## Felis catus PPP3CA Serine/threonine-protein phosphatase

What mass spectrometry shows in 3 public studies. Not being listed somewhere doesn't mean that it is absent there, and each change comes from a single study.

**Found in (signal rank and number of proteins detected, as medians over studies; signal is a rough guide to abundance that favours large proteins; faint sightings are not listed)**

brain — #130 of 1300 (1 study)
skeletal muscle — #320 of 2100 (1 study)
connective tissue — #870 of 1800 (1 study)
renal medulla — #1500 of 2400 (1 study)